Title: Cdep (Moesin/ezrin/radixin homolog 1), Drosophila melanogaster [A8JQT5]

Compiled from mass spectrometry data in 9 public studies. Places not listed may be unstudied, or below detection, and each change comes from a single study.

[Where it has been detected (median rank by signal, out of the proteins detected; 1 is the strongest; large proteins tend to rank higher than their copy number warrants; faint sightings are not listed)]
- head: rank 690 of 5300 (3 studies, 470 to 1000)
- midgut: rank 1200 of 2400 (1 study)
- S2R+ cells: rank 2100 of 4200 (1 study)
- prepupa: rank 3100 of 6900 (1 study)
- larva: rank 2800 of 5100 (2 studies, 2500 to 3000)
- testis: rank 3700 of 5700 (1 study)

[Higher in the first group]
- salm knockdown vs wild type, in indirect flight muscles of adult Drosophila melanogaster: 2-fold (n=2)

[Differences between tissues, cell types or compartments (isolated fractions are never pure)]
- jump muscle vs flight muscle, in Drosophila melanogaster: 2.7-fold higher (n=2)